VIT_01s0150g00160, Cytochrome b-c1 complex subunit Rieske, mitochondrial in Vitis vinifera [D7TFJ1]

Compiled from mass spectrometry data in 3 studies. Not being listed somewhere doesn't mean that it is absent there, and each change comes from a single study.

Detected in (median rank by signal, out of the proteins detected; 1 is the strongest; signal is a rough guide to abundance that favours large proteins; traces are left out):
• berry mesocarp [no. 400 of 1400 (1 study)]
• berry skin (Vitis vinifera with Vitis labrusca) [no. 490 of 820 (1 study)]
• berry skin [no. 530 of 940 (1 study)]
• young leaf [no. 990 of 2400 (1 study)]
• leaf (Vitis vinifera with Grapevine red blotch virus) [no. 1000 of 2400 (1 study)]
• leaf [no. 1000 of 2300 (1 study)]
• leaf petiole (Vitis vinifera with Grapevine red blotch virus) [no. 1300 of 4000 (1 study)]
• young leaf (Vitis vinifera with Grapevine red blotch virus) [no. 1100 of 2400 (1 study)]
• leaf petiole [no. 1500 of 3900 (1 study)]

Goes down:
• berry mesocarp of Niagara Rosada grapevine | veraison vs pre-veraison | 1.7-fold (n=3)